Uncharacterized membrane glycoprotein YNR065C (YNR065C) in Saccharomyces cerevisiae

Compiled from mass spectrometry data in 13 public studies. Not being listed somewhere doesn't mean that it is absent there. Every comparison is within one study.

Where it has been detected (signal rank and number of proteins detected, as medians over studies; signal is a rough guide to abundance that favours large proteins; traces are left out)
* cultured cells: no. 1900 of 3600 (10 studies, middle half 1200 to 2200)

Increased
* wild-type Saccharomyces cerevisiae cells grown in SCD medium; tunicamycin (4 h) vs untreated: 6.2-fold (n=4)
* wild-type Saccharomyces cerevisiae cells grown in SCD medium; tunicamycin (4 h) vs untreated, in rpn4 deletion cells: 2.5-fold (n=4)
* whole-cell homogenate of Saccharomyces cerevisiae (strain SSY122) cells grown in SCD medium; 2 ug/ml tunicamycin (3 h) vs untreated: 5.1-fold (n=3)

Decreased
* whole-cell extract of alpha-factor G1-arrested Saccharomyces cerevisiae cells; Zeocin vs untreated, in wild-type cells: 1.4-fold (n=3)
* whole-cell extract of alpha-factor G1-arrested Saccharomyces cerevisiae cells; Zeocin vs untreated, in arp8 deletion cells: 1.6-fold (n=3)
* Saccharomyces cerevisiae cells; 42 °C for 60 min vs 25 °C, Hsf1-depleted Msn2/4-deleted cells: 1.6-fold (n=3)
* haploid Saccharomyces cerevisiae cells grown in SCD medium; prior heat shock vs no heat shock, 1 h glucose starvation: 1.6-fold (n=4)